## Plasma sphingolipids in pancreatic ductal adenocarcinoma patients versus healthy adults

Pancreatic ductal adenocarcinoma (PDAC) is usually diagnosed late, and blood markers such as CA19-9 have limited accuracy. Plasma from patients, collected for preoperative blood testing, was compared with plasma from healthy adults at routine health examinations. Sphingomyelins and ceramides were measured by targeted LC-MS/MS.

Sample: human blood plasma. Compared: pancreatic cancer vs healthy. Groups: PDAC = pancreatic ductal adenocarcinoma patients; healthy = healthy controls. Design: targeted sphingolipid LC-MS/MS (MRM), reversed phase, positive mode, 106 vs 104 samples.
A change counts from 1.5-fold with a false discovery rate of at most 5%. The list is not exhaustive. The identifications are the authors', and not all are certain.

Of 11 compounds compared, none was higher and 1 lower in “PDAC” than in “healthy”.

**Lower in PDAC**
name	fold change	replicates agreeing
Cer 18:1;O2/24:0	1.8x	97/106

The very-long-chain ceramide Cer 18:1;O2/24:0 is lower in patients, by about 1.8-fold. Patients and controls were sampled in different clinical settings, so differences in fasting, nutrition or cancer-related weight loss may contribute.